## Orotate phosphoribosyltransferase (pyrE) in Akkermansia muciniphila

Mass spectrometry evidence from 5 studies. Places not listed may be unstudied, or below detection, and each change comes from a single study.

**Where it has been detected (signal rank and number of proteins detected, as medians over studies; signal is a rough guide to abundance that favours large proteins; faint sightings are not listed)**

- cultured cells	rank 510 of 1400 (4 studies, 390 to 690)

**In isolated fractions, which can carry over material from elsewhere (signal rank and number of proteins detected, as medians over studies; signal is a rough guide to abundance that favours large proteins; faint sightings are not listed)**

- cultured cells, EV-free supernatant	rank 190 of 1000 (1 study)
- cultured cells, extracellular vesicles	rank 320 of 1200 (1 study)

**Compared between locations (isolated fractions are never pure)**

- extracellular vesicles vs EV-free supernatant, in secreted fractions of Akkermansia muciniphila culture medium: 3.3× lower (n=3)